# ACTR1A – Uncharacterized protein, Cavia porcellus

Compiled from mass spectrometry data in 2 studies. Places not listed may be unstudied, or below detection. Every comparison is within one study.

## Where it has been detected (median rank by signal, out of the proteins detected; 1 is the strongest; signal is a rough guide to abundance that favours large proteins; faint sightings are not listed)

- choroid | no. 710 of 6700 (1 study)
- cochlea | no. 360 of 1300 (1 study)
- retina | no. 880 of 6600 (1 study)
- sclera | no. 850 of 6100 (1 study)